Plasmodium falciparum PF3D7_0720400, Apoptosis-inducing factor, putative [Q8IBP8]

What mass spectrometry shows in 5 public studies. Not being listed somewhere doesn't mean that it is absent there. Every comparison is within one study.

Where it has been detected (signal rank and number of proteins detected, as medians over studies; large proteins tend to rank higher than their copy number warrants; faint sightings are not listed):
  cultured cells | rank 480 of 3800 (2 studies, 360 to 600)
  stage V gametocytes | rank 380 of 2300 (1 study)
  asexual blood stage (Plasmodium falciparum with Homo sapiens) | rank 930 of 5900 (1 study)
  gametocytes | rank 800 of 4300 (1 study)
  cultured cells (Plasmodium falciparum with Homo sapiens) | rank 840 of 2500 (1 study)